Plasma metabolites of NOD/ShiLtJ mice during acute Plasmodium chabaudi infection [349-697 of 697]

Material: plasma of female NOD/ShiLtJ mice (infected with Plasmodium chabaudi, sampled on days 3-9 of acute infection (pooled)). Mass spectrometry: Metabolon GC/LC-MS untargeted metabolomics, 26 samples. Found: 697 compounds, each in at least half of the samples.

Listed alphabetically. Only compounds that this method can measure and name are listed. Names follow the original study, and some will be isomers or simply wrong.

* HexCer 41:2;O2 (tentative) [seen in 20 of 26]
* Histamine
* Histidine
* Homoarginine [seen in 16 of 26]
* Homocitrulline
* Homostachydrine (tentative)
* Homovanillic acid sulfate [seen in 14 of 26]
* Hydantoin-5-propionic acid [seen in 25 of 26]
* Hydroquinone sulfate [seen in 18 of 26]
* Hydroxyasparagine (tentative) [seen in 16 of 26]
* Hypotaurine
* Imidazoleacetic acid
* Imidazolelactic acid [seen in 24 of 26]
* Imidazolepropionic acid [seen in 25 of 26]
* Iminodiacetic acid
* IMP [seen in 15 of 26]
* Indole-3-carboxaldehyde
* Indole-3-carboxylic acid
* Indoleacetic acid
* Indoleacetylcarnitine (tentative)
* Indoleacetylglycine
* Indoleacrylic acid [seen in 25 of 26]
* Indolelactic acid
* Indolepropionic acid
* Indolepropionylglycine [seen in 15 of 26]
* Indoxyl sulfate
* Inosine
* Isocaproylglycine
* Isocitric lactone
* Isoleucine
* Isovaleric acid
* Isovalerylglycine
* Itaconic acid
* Kynurenic acid
* Kynurenine
* LacCer 18:1;O2/16:0
* Lactic acid
* Leucine
* Linoleic acid
* Linoleoyl ethanolamide
* LPC 16:0
* LPC 16:0 (tentative)
* LPC 16:1 (tentative)
* LPC 18:0
* LPC 18:1
* LPC 18:2
* LPC 18:3 (tentative)
* LPC 20:4 (tentative)
* LPC 24:0
* LPC P-16:0 (tentative)
* LPE 16:0
* LPE 18:0
* LPE 18:0 (tentative)
* LPE 18:1
* LPE 18:2 (tentative)
* LPE 20:4 (tentative)
* LPE P-16:0 (tentative)
* LPE P-18:0 (tentative)
* LPE P-18:1 (tentative)
* LPG 16:0 (tentative)
* LPG 18:1 (tentative) [seen in 17 of 26]
* LPG 18:2 (tentative)
* LPI 16:0
* LPI 18:0
* LPI 18:1 [seen in 21 of 26]
* LPI 18:2 (tentative)
* LPI 20:4 (tentative)
* Lysine
* Maleic acid [seen in 20 of 26]
* Malic acid
* Malonic acid
* Mannitol or Sorbitol
* Mannose
* Methionine
* Methionine sulfone
* Methionine sulfoxide
* Methyl glucopyranoside
* Methyl indole-3-acetate
* Methylmalonic acid [seen in 20 of 26]
* Methylsuccinic acid
* MG 14:0 [seen in 18 of 26]
* MG 16:0 [seen in 25 of 26]
* MG 16:1 (tentative) [seen in 25 of 26]
* MG 17:1 (tentative) [seen in 19 of 26]
* MG 18:1
* MG 18:2
* MG 18:3
* MG 20:2
* MG 20:2 (tentative) [seen in 22 of 26]
* MG 20:3 [seen in 25 of 26]
* MG 20:4 [seen in 25 of 26]
* MG 22:6 [seen in 25 of 26]
* MG 22:6 (tentative) [seen in 20 of 26]
* myo-Inositol
* Myristic acid
* N,N,N-Trimethyl-5-aminovaleric acid
* N,N,N-Trimethyl-alanylproline betaine
* N-Acetyl-1-methylhistidine (tentative)
* N-Acetyl-2-aminooctanoic acid (tentative)
* N-Acetyl-3-methylhistidine (tentative)
* N-Acetyl-beta-alanine
* N-Acetylalanine
* N-Acetylarginine [seen in 21 of 26]
* N-Acetylasparagine
* N-Acetylaspartic acid
* N-Acetylaspartylglutamic acid [seen in 18 of 26]
* N-Acetylcitrulline
* N-Acetylglucosamine or N-Acetylgalactosamine [seen in 15 of 26]
* N-Acetylglutamic acid [seen in 25 of 26]
* N-Acetylglutamine
* N-Acetylglycine [seen in 20 of 26]
* N-Acetylhistidine
* N-Acetylhomocitrulline
* N-Acetylisoleucine
* N-Acetylisoputreanine (tentative) [seen in 25 of 26]
* N-Acetylkynurenine
* N-Acetylleucine
* N-Acetylmethionine
* N-Acetylneuraminic acid [seen in 25 of 26]
* N-Acetylphenylalanine
* N-Acetylputrescine
* N-Acetylserine
* N-Acetyltaurine
* N-Acetylthreonine
* N-Acetyltryptophan
* N-Acetyltyrosine
* N-Acetylvaline
* N-delta-Acetylornithine
* N-Formylanthranilic acid
* N-Formylmethionine
* N-Formylphenylalanine [seen in 15 of 26]
* N-Glycolylneuraminic acid [seen in 23 of 26]
* N-Linoleoyltaurine (tentative)
* N-Methylpipecolic acid [seen in 13 of 26]
* N-Methylproline
* N-Monomethylarginine
* N-Octanoylglycine
* N-Oleoyltaurine
* N-Palmitoyltaurine [seen in 22 of 26]
* N-Stearoyltaurine
* N1-Acetylspermidine
* N1-Methyl-2-pyridone-5-carboxamide
* N2,N2-Dimethylguanosine [seen in 23 of 26]
* N2,N5-Diacetylornithine [seen in 25 of 26]
* N2,N6-Diacetyllysine
* N4-Acetylcytidine
* N6,N6,N6-Trimethyllysine
* N6,N6-Dimethyllysine [seen in 21 of 26]
* N6-Acetyllysine
* N6-Carbamoylthreonyladenosine
* N6-Methyllysine
* N6-Succinyladenosine [seen in 19 of 26]
* Nicotinamide
* Nicotinamide N-oxide [seen in 25 of 26]
* Nicotinamide riboside [seen in 15 of 26]
* Nicotinic acid riboside [seen in 21 of 26]
* Nonadecanedioic acid
* Nonadecanoic acid
* O-Sulfotyrosine
* Octadecadienedioic acid (tentative)
* Octadecanedioic acid
* Octadecenedioic acid (tentative)
* Oleic acid or Vaccenic acid
* Oleoyl ethanolamide
* Ophthalmic acid [seen in 22 of 26]
* Ornithine
* Orotic acid
* Orotidine
* p-Cresol glucuronide (tentative)
* p-Cresol sulfate
* Palmitic acid
* Palmitoleic acid
* Palmitoyl ethanolamide
* Pantothenic acid
* PC 14:0/16:0
* PC 14:0/20:4 (tentative)
* PC 16:0/16:0
* PC 16:0/16:1 (tentative)
* PC 16:0/18:0
* PC 16:0/18:1
* PC 16:0/18:2
* PC 16:0/18:3 (tentative) [seen in 24 of 26]
* PC 16:0/20:4
* PC 16:0/22:6
* PC 16:1/18:2 (tentative)
* PC 16:1/18:3 (tentative)
* PC 18:0/18:1
* PC 18:0/18:2 (tentative)
* PC 18:0/20:4
* PC 18:0/22:6
* PC 18:1/18:2 (tentative)
* PC 18:1/22:6 (tentative)
* PC 18:2/18:2
* PC 18:2/18:3 (tentative)
* PC 18:2/20:4 (tentative)
* PC P-16:0/16:0 (tentative)
* PC P-16:0/18:1 (tentative) [seen in 25 of 26]
* PC P-16:0/18:2 (tentative) [seen in 25 of 26]
* PC P-16:0/20:4 (tentative)
* PE 16:0/16:0 (tentative)
* PE 16:0/18:1
* PE 16:0/18:2
* PE 16:0/20:4 (tentative)
* PE 16:0/22:6 (tentative)
* PE 18:0/18:1
* PE 18:0/18:2 (tentative)
* PE 18:0/20:4
* PE 18:0/22:6 (tentative)
* PE 18:1/18:2 (tentative)
* PE 18:1/20:4 (tentative)
* PE 18:1/22:6 (tentative)
* PE 18:2/18:2 (tentative)
* PE 18:2/20:4 (tentative)
* PE P-16:0/18:1 (tentative)
* PE P-16:0/18:2 (tentative) [seen in 20 of 26]
* PE P-16:0/20:4 (tentative)
* PE P-18:0/18:2 (tentative)
* PE P-18:0/20:4 (tentative)
* Pentadecanoic acid
* PG 18:0/18:1 [seen in 20 of 26]
* Phenol glucuronide
* Phenol sulfate
* Phenylacetic acid
* Phenylacetylcarnitine
* Phenylacetylglycine
* Phenylalanine
* Phenyllactic acid
* Phenylpyruvic acid
* Phosphate
* Phosphocholine
* Phosphoethanolamine
* PI 16:0/18:1 (tentative)
* PI 16:0/18:2
* PI 16:0/20:4 (tentative)
* PI 18:0/18:2
* PI 18:0/20:4
* PI 18:1/20:4 (tentative)
* Picolinic acid
* Pimelic acid [seen in 25 of 26]
* Pimeloylcarnitine or 3-Methyladipoylcarnitine
* Pipecolic acid
* Pro-Hyp-Pro
* Proline
* Propionylglycine [seen in 23 of 26]
* Pseudouridine
* Putrescine
* Pyridoxal
* Pyridoxamine
* Pyroglutamic acid
* Pyroglutamine (tentative) [seen in 15 of 26]
* Pyruvic acid
* Quinic acid [seen in 19 of 26]
* Quinolinic acid [seen in 25 of 26]
* Retinal [seen in 21 of 26]
* Retinol
* Ribitol [seen in 25 of 26]
* Riboflavin
* Ribonic acid
* Ribulonic acid or Xylulonic acid (tentative) [seen in 25 of 26]
* S-Adenosylhomocysteine [seen in 18 of 26]
* S-Methylcysteine [seen in 25 of 26]
* S-Methylglutathione [seen in 22 of 26]
* S-Methylmethionine
* S-Sulfocysteine
* Salicylic acid [seen in 19 of 26]
* Salicyluric acid [seen in 14 of 26]
* Sarcosine
* Sebacic acid
* Serine
* Serotonin
* SM 18:0;O2/16:0 (tentative)
* SM 18:0;O2/22:0 (tentative)
* SM 18:1;O2/16:0;O (tentative)
* SM 18:1;O2/18:0
* SM 18:1;O2/20:2 or SM 18:2;O2/20:1 or SM 16:1;O2/22:2 (tentative)
* SM 18:1;O2/22:0 (tentative)
* SM 18:1;O2/23:0 (tentative)
* SM 18:1;O2/24:0
* SM 18:2;O2/18:1 (tentative)
* SM 18:2;O2/23:1 (tentative)
* SM 18:2;O2/24:2 (tentative)
* SM 31:1;O2 (tentative) [seen in 13 of 26]
* SM 32:1;O2 (tentative)
* SM 32:2;O2 (tentative) [seen in 24 of 26]
* SM 33:1;O2 (tentative)
* SM 34:1;O2
* SM 34:2;O2 (tentative)
* SM 35:1;O2
* SM 36:0;O2 (tentative)
* SM 36:2;O2
* SM 37:1;O2 (tentative)
* SM 38:0;O2 (tentative) [seen in 17 of 26]
* SM 38:1;O2 (tentative)
* SM 38:2;O2 (tentative)
* SM 39:1;O2 (tentative)
* SM 39:2;O2 (tentative)
* SM 40:2;O2 (tentative)
* SM 40:3;O2 (tentative)
* SM 41:2;O2 (tentative)
* SM 42:2;O2 (tentative)
* SM 42:3;O2 (tentative)
* SM 43:1;O2 (tentative) [seen in 25 of 26]
* Spermidine
* Sphingadienine [seen in 18 of 26]
* Sphinganine
* Sphinganine 1-phosphate
* Sphingosine
* Sphingosine 1-phosphate
* Stachydrine
* Stearic acid
* Stearidonic acid
* Stearoyl ethanolamide
* Suberic acid [seen in 25 of 26]
* Succinic acid
* Succinylcarnitine [seen in 17 of 26]
* Sulfate (tentative)
* Taurine
* Taurodeoxycholic acid
* Taurohyodeoxycholic acid
* Tauromuricholic acid
* Tetradecadienedioic acid (tentative)
* Tetradecanedioic acid
* Thiamine
* Thioproline
* Threonic acid
* Threonine
* Thymidine
* Thymine
* Thyroxine [seen in 23 of 26]
* Tiglylcarnitine
* Tiglylglycine
* trans-2-Hexenoylglycine [seen in 15 of 26]
* trans-4-Hydroxyproline [seen in 25 of 26]
* Trigonelline
* Trimethylamine N-oxide
* Tryptophan
* Tyrosine
* Undecanedioic acid [seen in 15 of 26]
* Uracil
* Urea
* Uric acid
* Uridine
* Ursocholic acid
* Ursodeoxycholic acid [seen in 17 of 26]
* Valerylglycine
* Valine
* Xanthosine [seen in 21 of 26]
* Xanthurenic acid [seen in 24 of 26]
* Xylose [seen in 20 of 26]